HMG (hmg-11), Caenorhabditis elegans

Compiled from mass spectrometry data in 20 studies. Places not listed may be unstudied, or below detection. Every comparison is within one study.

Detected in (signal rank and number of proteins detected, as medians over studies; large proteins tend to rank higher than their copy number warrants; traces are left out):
- whole organism: no. 1200 of 4100 (6 studies, 710 to 2200)
- whole animal: no. 1400 of 4700 (2 studies, 1100 to 1700)
- young adult: no. 1500 of 5400 (1 study)
- whole worm: no. 780 of 1400 (1 study)
- dauer larva: no. 1300 of 3100 (1 study)
- whole body: no. 1800 of 5100 (4 studies, 580 to 1900)
- adult worm: no. 1200 of 2100 (1 study)
- larva: no. 2100 of 3300 (1 study)

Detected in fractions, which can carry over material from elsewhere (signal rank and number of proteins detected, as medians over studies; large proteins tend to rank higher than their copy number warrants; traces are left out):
- larva, soluble fraction: no. 220 of 790 (1 study)

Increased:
- single whole adult Caenorhabditis elegans worms | adult day 10 vs adult day 5 | 1.6x (n=10)
- whole L1 larvae of Caenorhabditis elegans (wild type N2) | UV-B (60 mJ/cm2, 6 h) vs mock treatment | 1.7x (n=5)
- whole L1 larvae of Caenorhabditis elegans lin-52(n771) mutants | UV-B (60 mJ/cm2, 6 h) vs mock treatment | 1.7x (n=5)
- insoluble protein aggregates from Caenorhabditis elegans | day 6 vs day 0, wild type | 4.4x (n=3)
- whole adult C. elegans worms | day 5 vs day 1 of adulthood, wild type | 1.9x (n=4)
- whole adult C. elegans worms | day 15 vs day 1 of adulthood, wild type | 2.6x (n=4)
- whole adult Caenorhabditis elegans worms fed E. coli HT115 | adult day 12 vs adult day 2, both control RNAi | 2.1x (n=5)
- whole wild-type Caenorhabditis elegans worms grown on E. coli | metformin (100 mM) vs untreated, in wild-type worms | 1.8x (n=3)

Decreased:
- single whole adult Caenorhabditis elegans worms | adult day 5 vs adult day 1 | 1.8x (n=11)
- whole daf-2(e1370) mutant Caenorhabditis elegans larvae | L3 larvae (exiting dauer) vs dauer larvae | 3.4x (n=3)

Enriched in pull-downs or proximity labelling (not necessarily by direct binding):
- streptavidin bead pull-downs from gravid adult Caenorhabditis elegans lysate | unmodified C RNA bait vs beads only | quantified only in unmodified C (n=3)